Dmel\CG8888, GH26015p in Drosophila melanogaster

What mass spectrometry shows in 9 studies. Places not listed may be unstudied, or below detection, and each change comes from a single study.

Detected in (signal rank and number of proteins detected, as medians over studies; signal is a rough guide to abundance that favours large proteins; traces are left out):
* prepupa; no. 300 of 6900 (1 study)
* larva; no. 400 of 5100 (2 studies, 390 to 400)
* female reproductive tract; no. 370 of 1700 (1 study)
* head; no. 760 of 5300 (3 studies, 540 to 1700)
* whole body; no. 690 of 4300 (2 studies, 510 to 880)
* flight muscle; no. 540 of 2200 (1 study)
* male accessory gland; no. 600 of 1500 (1 study)

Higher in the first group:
* indirect flight muscles of adult Drosophila melanogaster; salm knockdown vs wild type: 4.2x (n=2)

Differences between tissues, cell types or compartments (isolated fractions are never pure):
* Drosophila melanogaster; jump muscle vs flight muscle: 2.4x higher (n=2)